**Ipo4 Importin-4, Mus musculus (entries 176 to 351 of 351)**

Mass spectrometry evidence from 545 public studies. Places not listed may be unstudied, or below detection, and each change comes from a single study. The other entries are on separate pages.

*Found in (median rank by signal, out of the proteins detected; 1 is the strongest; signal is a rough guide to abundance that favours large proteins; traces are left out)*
- Paneth cells; no. 2200 of 4600 (1 study)
- oocytes; no. 2200 of 4700 (2 studies, 2200 to 2300)
- MutuDC cells; no. 2600 of 6400 (1 study)
- medial prefrontal cortex; no. 1600 of 2400 (1 study)
- brainstem; no. 2300 of 5000 (2 studies, 2100 to 2500)
- prefrontal cortex; no. 2500 of 5600 (4 studies, 1600 to 3100)
- Hoxb8-FL cells; no. 1700 of 2600 (1 study)
- spleen B cells; no. 2600 of 5900 (2 studies, 2400 to 2700)
- activated splenocytes; no. 2400 of 5000 (1 study)
- γδT17 cells; no. 2600 of 6100 (1 study)
- lung; no. 2700 of 6600 (11 studies, middle half 2000 to 3200)
- Paneth cells (Mus musculus with Salmonella enterica); no. 2300 of 4600 (1 study)
- spinal cord stem cell cultures; no. 2400 of 4900 (1 study)
- spinal cord macrophages; no. 3100 of 8400 (1 study)
- astrocytes; no. 2800 of 6800 (2 studies, 1500 to 4100)
- GT1-7 cells; no. 2100 of 3700 (1 study)
- olfactory bulb; no. 1800 of 2800 (1 study)
- liver; no. 2600 of 5600 (53 studies, middle half 2000 to 3200)
- kidney; no. 2700 of 5900 (14 studies, middle half 1900 to 3500)
- alveolar type 2 cells; no. 2100 of 3700 (1 study)
- hippocampus; no. 2400 of 4900 (30 studies, middle half 2100 to 2900)
- peritoneal mast cells; no. 2400 of 4700 (1 study)
- heart left ventricle; no. 2500 of 5100 (2 studies, 2200 to 2800)
- bone marrow; no. 3100 of 7600 (2 studies, 2600 to 3600)
- cortico-hippocampal neurons; no. 2200 of 3800 (1 study)
- subcutaneous white adipose tissue; no. 2800 of 6100 (3 studies, 2800 to 4200)
- natural killer cells; no. 2400 of 4600 (2 studies, 1600 to 3200)
- Hoxb8 progenitor cells; no. 2500 of 4800 (1 study)
- retina; no. 2900 of 6100 (5 studies, 1700 to 4800)
- brain endothelial cells; no. 3100 of 7200 (1 study)
- colon epithelial cells; no. 3100 of 6800 (3 studies, 2100 to 4300)
- gonadal white adipocytes; no. 3300 of 7600 (1 study)
- J774A.1 cells; no. 2900 of 5900 (1 study)
- striatum; no. 2900 of 5700 (7 studies, 1400 to 4100)
- NCU10K cells; no. 2300 of 3600 (1 study)
- gastrocnemius muscle; no. 2500 of 4100 (3 studies, 2400 to 2600)
- hematopoietic progenitor cells; no. 3100 of 6600 (1 study)
- gastric epithelial cells; no. 2500 of 4400 (1 study)
- bone marrow pro/pre-B cells; no. 2500 of 4200 (1 study)
- nucleus pulposus; no. 2500 of 4300 (1 study)
- intestine; no. 3400 of 7800 (2 studies, 3200 to 3700)
- cerebellum; no. 3000 of 6000 (5 studies, 2000 to 3400)
- soleus muscle; no. 2800 of 5000 (3 studies, 2500 to 3300)
- kidney tubules; no. 3100 of 6100 (2 studies, 2200 to 3900)
- mini-oocytes; no. 3100 of 6000 (1 study)
- colon epithelium (Mus musculus with Citrobacter rodentium); no. 3200 of 6300 (1 study)
- forebrain; no. 3500 of 7600 (1 study)
- peritoneal exudate cells; no. 2800 of 4700 (1 study)
- stomach; no. 3500 of 7700 (3 studies, 2300 to 4200)
- microglia; no. 3300 of 6600 (6 studies, 1000 to 4200)
- brown adipose tissue; no. 3300 of 6600 (2 studies, 3200 to 3500)
- cancer-associated fibroblasts; no. 3000 of 5500 (1 study)
- forearm bone; no. 3400 of 6400 (1 study)
- submandibular gland; no. 2600 of 3900 (1 study)
- heart; no. 3000 of 4800 (11 studies, middle half 2300 to 3200)
- diaphragm; no. 3300 of 6100 (1 study)
- forebrain excitatory neurons; no. 2900 of 4700 (1 study)
- kidney glomerulus; no. 4000 of 8800 (1 study)
- sublingual gland; no. 2700 of 3900 (1 study)
- bone marrow monocytes; no. 2900 of 4200 (1 study)
- cecum; no. 2900 of 4200 (1 study)
- neural retina; no. 3600 of 6200 (2 studies, 3500 to 3700)
- adipose tissue; no. 3700 of 6500 (1 study)
- splenic red pulp macrophages; no. 3700 of 6400 (1 study)
- aorta; no. 3300 of 4800 (1 study)
- pelvis; no. 3700 of 6100 (1 study)
- large intestine; no. 4100 of 7300 (1 study)
- late 2-cell embryo; no. 3500 of 5200 (2 studies, 3400 to 3600)
- blood myeloid cells; no. 3800 of 6000 (1 study)
- bone marrow inflammatory monocytes; no. 4100 of 6700 (1 study)
- femur; no. 4000 of 6200 (1 study)
- glomerulus; no. 4300 of 7200 (2 studies, 2900 to 5700)
- gonadal adipose tissue; no. 4200 of 6400 (1 study)
- intestinal epithelial cells; no. 4500 of 7300 (1 study)

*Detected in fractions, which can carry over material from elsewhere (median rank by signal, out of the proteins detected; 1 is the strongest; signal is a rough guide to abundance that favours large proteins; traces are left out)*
- primary myoblasts, cytoplasm; no. 350 of 3800 (1 study)
- brain, extracellular vesicles; no. 460 of 3700 (1 study)
- small intestinal epithelial cells, cytosol; no. 620 of 4900 (1 study)
- embryonic fibroblasts, cytoplasm; no. 410 of 2000 (1 study)
- mesothelial cells, cytosol; no. 650 of 4200 (1 study)
- cortical cultures, culture medium (Mus musculus with Human alphaherpesvirus 1); no. 510 of 2600 (1 study)
- C2C12 cells, cytoplasm; no. 900 of 6900 (1 study)
- embryonic stem cells, nucleus; no. 720 of 4200 (1 study)
- hippocampus, cytosol; no. 1100 of 7800 (1 study)
- cerebral cortex, cytosol; no. 1100 of 8200 (1 study)
- cortical cultures, culture medium; no. 610 of 2500 (1 study)
- hepatic stellate cells, cytosol; no. 740 of 3100 (1 study)
- embryonic stem cells, cytosol; no. 790 of 3300 (1 study)
- pancreatic cancer cells, culture medium; no. 750 of 2800 (1 study)
- E0771 LM2 cells, plasma membrane; no. 850 of 3300 (1 study)
- embryonic fibroblasts, membranes; no. 900 of 3700 (1 study)
- epiblast stem cells, chromatin; no. 1000 of 4000 (1 study)
- stem cells, chromatin; no. 1100 of 4300 (1 study)
- early differentiated embryonic stem cells, chromatin; no. 1200 of 4200 (1 study)
- cortical neuron neurites, neurites; no. 1300 of 4500 (1 study)
- bone marrow, cytoplasm; no. 1700 of 7300 (1 study)
- cerebral cortex, synaptosomes; no. 1900 of 8100 (1 study)
- embryonic stem cells, chromatin; no. 1900 of 7900 (1 study)
- hippocampus, synaptosomes; no. 2200 of 8100 (1 study)
- bone marrow, membranes; no. 2300 of 8500 (1 study)
- cerebral cortex, synaptoneurosomes; no. 2400 of 8600 (1 study)

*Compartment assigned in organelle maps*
- cytoplasm; liver

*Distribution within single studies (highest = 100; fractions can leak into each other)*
- morula 100, blastocyst 96, 8-cell embryo 57, 4-cell embryo 30, down to MII oocytes 12
- BV-2 cells 100, cultured microglia 67, microglia 32
- small intestine 100, bone marrow 69, spleen 64, brain 54, down to kidney 28
- fractions of neural stem cells: cytosol 100, whole 58, nucleus 19
- fractions of 4T1 cells: large extracellular vesicles 100, 2800 g pellet 94, blebbisomes 64, small extracellular vesicles 33, down to motile vesicles 17

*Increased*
- 8-cell embryo vs 4-cell embryo [mouse oocytes and preimplantation embryos]: 1.9-fold (n=3)
- LPS + IL-4 stimulation vs naive [primary B cells from mouse lymph nodes, activated in culture]: 3.4-fold (n=3)
- activated vs naive [primary B cells from mouse lymph nodes]: 4.9-fold (n=3)
- LPS and IL-4 (24 h) vs naive [CD19+ B cells sorted from lymph nodes of adult C57BL/6 mice]: 4.4-fold (n=3)
- TLR9 ligand added vs none, in wild-type B cells stimulated with anti-IgM and anti-CD40 [splenic CD23+ B cells from mice, purified and stimulated in vitro]: 1.3-fold (n=4)
- TLR9 ligand added vs none, in Rock1 knockout B cells stimulated with anti-IgM and anti-CD40 [splenic CD23+ B cells from mice, purified and stimulated in vitro]: 1.3-fold (n=4)
- anti-CD40 (40 h) vs naive [B cells purified from lymph nodes of adult C57BL/6 mice]: 2.1-fold (n=3)
- anti-CD40 + IL-4 (40 h) vs naive [B cells purified from lymph nodes of adult C57BL/6 mice]: 3.5-fold (n=3)
- anti-IgM (40 h) vs naive [B cells purified from lymph nodes of adult C57BL/6 mice]: 3.4-fold (n=3)
- anti-IgM + anti-CD40 (40 h) vs naive [B cells purified from lymph nodes of adult C57BL/6 mice]: 3.5-fold (n=3); this study has 2 more such comparisons
- blastocyst vs full-grown oocyte [blastocysts from C57BL/6J female x PWK/PhJ male mice, cultured in vitro from 8-cell embryos vs full-grown oocytes of C57BL/6J female mice]: 26-fold (n=2)
- leukemia with heterozygous mutant IL7R vs control pro/pre-B cells [sorted CD45-intermediate B220-intermediate IgM-negative pro- and pre-B cell precursors from bone marrow of mice]: 1.8-fold (n=3)
- leukemia with homozygous mutant IL7R vs control pro/pre-B cells [sorted CD45-intermediate B220-intermediate IgM-negative pro- and pre-B cell precursors from bone marrow of mice]: 2.7-fold (n=3)
- CD3/CD28 activation for 24 h vs non-stimulated, empty vector [primary CD4+ T cells from mice transduced with an empty vector]: 1.5-fold (n=4)
- CD3/CD28 activation for 48 h vs non-stimulated, empty vector [primary CD4+ T cells from mice transduced with an empty vector]: 1.6-fold (n=4)
- CD3/CD28 stimulation for 48 h vs not stimulated, Foxk1 knockout [CD8+ T cells from wild-type mice]: 2.1-fold (n=4)
- wild-type C. rodentium-attached cells (6 dpi) vs uninfected [EpCAM+ colonic epithelial cells sorted from distal colon of C57BL/6 mice]: 1.6-fold (n=3)
- CRM12 C. rodentium-attached cells (6 dpi) vs uninfected [EpCAM+ colonic epithelial cells sorted from distal colon of C57BL/6 mice]: 1.6-fold (n=3)
- day 3 vs day 0 of reprogramming, CYLD-deficient [mouse embryonic fibroblasts and early iPSC colonies during reprogramming with Yamanaka factors]: 1.7-fold (n=3)
- serum/LIF steady state vs 2iL ground state [mouse E14Tg2a embryonic stem cells]: 1.6-fold (n=3)
- epiblast-like cells (48 h differentiation) vs naive embryonic stem cells, both wild type [epiblast-like cells differentiated for 48 h from mouse J1 embryonic stem cells vs naive mouse J1 embryonic stem cells cultured in 2i/LIF]: 1.6-fold (n=3)
- COX10 knockout vs wild type [gastrocnemius muscle of adult male mice]: 1.6-fold (n=3)
- heterozygous Chchd10 mutant knock-in vs wild type [heart tissue of mice]: 1.4-fold (n=4)
- Rbm20-R636Q homozygous (DCM) vs wild type, both given PBS [hearts of mice]: 1.3-fold (n=4)
- Coxiella burnetii infection vs uninfected [extracellular vesicles from J774 mouse macrophage cultures]: 1.9-fold
- sepsis-associated acute kidney injury vs sepsis without kidney injury, both 24 h after LPS [kidney of adult male C57BL/6 mice]: 3.3-fold (n=6)
- ethanol vs untreated, in wild-type cells [mouse kidney medullary (KM) cells]: 1.8-fold (n=3)
- MYC-driven hepatocellular carcinoma (MYC on) vs normal liver (MYC off) [liver of LAP-tTA/tetO-MYC mice]: 5.3-fold (n=9)
- liver-specific Lonp1 knockout vs wild type [liver of mice]: 2-fold (n=3)
- partial hepatectomy vs control [liver of mice]: 1.8-fold (n=7)
- APP NL-G-F knock-in vs wild type, 12 months old [CD11b-positive microglia isolated from cerebrum of mice]: 1.5-fold (n=3)
- 4F mini-oocytes (day 21) vs in vivo fully grown oocytes [oocyte-like cells (mini-oocytes) induced in culture from mouse embryonic stem cells vs fully grown oocytes collected from ovaries of mice]: 2.1-fold (n=3)
- 8F mini-oocytes (day 21) vs in vivo fully grown oocytes [oocyte-like cells (mini-oocytes) induced in culture from mouse embryonic stem cells vs fully grown oocytes collected from ovaries of mice]: 3-fold (n=3)
- morula vs 8-cell embryo [mouse oocytes and preimplantation embryos]: 1.6-fold (n=3)
- 24 h activation with anti-CD3/CD28 vs resting, young mice [naive CD4+ T cells purified from spleens of mice]: 5-fold (n=3)
- 24 h 2D culture of primary hepatocytes vs whole liver [primary hepatocytes isolated from liver of adult male C57BL/6NTac mice and 2D-cultured vs liver of adult male C57BL/6NTac mice]: 2.8-fold (n=8)
- Pkp2 conditional knockout vs control [right ventricle of mice]: 1.9-fold (n=5)

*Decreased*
- trametinib plus nintedanib (7 days) vs untreated [secreted proteins in concentrated culture supernatant of mouse 9091 pancreatic cancer cells]: 2.4-fold (n=3)
- Myc knockout vs control [splenic follicular B cells from mice, sorted and activated in culture with anti-IgM and IL-4 for 24 h]: 3.2-fold (n=3)
- midostaurin (100 nM, 24 h) vs untreated [subcellular fractions of mouse Ba/F3 cells expressing FLT3-ITD in the juxtamembrane domain]: 2-fold (n=3)
- 4 weeks vs 1 week of age [brain of C57BL/6J mice]: 1.8-fold (n=9)
- Acly shRNA knockdown vs control [mouse C3H10T1/2 cells]: 2.1-fold (n=3)
- day 4 neutrophils vs day 0 progenitors, control cells [neutrophils differentiated from mouse Hoxb8 cells for 4 days vs mouse Hoxb8 cell-derived progenitors, before differentiation]: 5.1-fold (n=3)
- 4-OHT-induced Cdk8 deletion (Cdk8/19 knockout) vs ethanol vehicle [small intestinal organoids from VillinCreER T2 Cdk8 flox/flox Cdk19 knockout mice]: 1.5-fold (n=3)
- 4 weeks vs 1 week of age [kidney of C57BL/6J mice]: 2.1-fold (n=10)
- Slc33a1 knockout with empty vector vs Slc33a1 cDNA add-back [Slc33a1 knockout KPK mouse lung cancer cells]: 1.3-fold (n=3)
- poly(I:C) (10 µg/ml, 24 h) vs untrained [macrophages differentiated in culture from mouse Hoxb8 progenitors with M-CSF]: 1.6-fold (n=4)
- day 21 vs day 7 of osteogenic differentiation [matrix vesicles isolated from extracellular matrix of MC3T3-E1 mouse osteoblast cultures]: 1.9-fold (n=3)
- postnatal day 15 vs day 10 [oocytes isolated from mouse ovaries]: 5.5-fold (n=6)
- zygotene vs leptotene spermatocytes [sorted male germ cells from mouse testis]: 1.6-fold (n=3)
- Mov10l1 conditional knockout vs littermate control [testes of adult mice]: 2-fold (n=5)
- NHWD870 (4 mg/kg, 3 weeks) vs untreated [testis of six-week-old male C57 mice]: 1.4-fold (n=3)

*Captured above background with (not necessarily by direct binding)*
- CD5-OST pull-down vs wild-type control pull-down, not stimulated [Strep-Tactin pull-downs from short-term expanded primary CD4+ T cells of mice]: quantified only in CD5 unstimulated (n=3)
- CD5-OST pull-down vs wild-type control pull-down, anti-CD3 and anti-CD4 stimulation for 30 s [Strep-Tactin pull-downs from short-term expanded primary CD4+ T cells of mice]: quantified only in CD5 30 s (n=3)
- wild-type bait pull-down vs control pull-down [affinity pull-downs from cultured mouse cells]: 4-fold (n=3)
- AP-2α pull-down vs control IgG [anti-AP-2α pull-downs from embryonic mouse telencephalon (cortex) lysates vs anti-IgG pull-downs from embryonic mouse telencephalon (cortex) lysates]: quantified only in AP-2α pull-down (n=5)
- ATG7(2) pull-down vs empty vector pull-down [anti-FLAG pull-downs from Atg7 knockout mouse embryonic fibroblasts]: 3.2-fold (n=3)
- Homer1 intrabody-TurboID vs control TurboID [biotinylated proteins captured from hippocampal CA1 pyramidal neurons of mice]: 4.1-fold (n=4)
- Anxa1-Cre APEX2 pull-down vs Cre-negative control, Lrrk2 G2019S vehicle [streptavidin pull-downs of APEX2-biotinylated proteins from the substantia nigra pars compacta of adult mice with Anxa1-Cre-targeted dopamine neurons]: 4.7-fold (n=3)

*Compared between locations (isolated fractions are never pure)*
- MoVes vs small EVs [extracellular vesicles from mouse 4T1 breast cancer cells]: 1.8-fold lower (n=3)
- MoVes vs large EVs [extracellular vesicles from mouse 4T1 breast cancer cells]: 6.9-fold lower (n=3)
- brain capillary fraction vs whole brain lysate [Mus musculus]: 5-fold lower (n=4)
- isolated brain endothelial cells vs full brain tissue [Mus musculus]: 2.9-fold lower (n=4)
- hippocampus vs cerebral cortex [Mus musculus]: 1.7-fold higher (n=16)
- kidney vs brain [Mus musculus]: 1.5-fold lower (n=2)
- kidney vs brain [Mus musculus]: 1.6-fold lower (n=2)
- nucleus vs whole cell input [mouse neural stem cells]: 3.1-fold lower (n=4)
- nucleus vs cytosol [mouse neural stem cells]: 5.2-fold lower (n=4)
- podocytes vs endothelial cells [Mus musculus]: 1.8-fold higher (n=5)
- exosomes vs parental cell lysate [Mus musculus T-cell blasts]: 1.9-fold lower (n=3)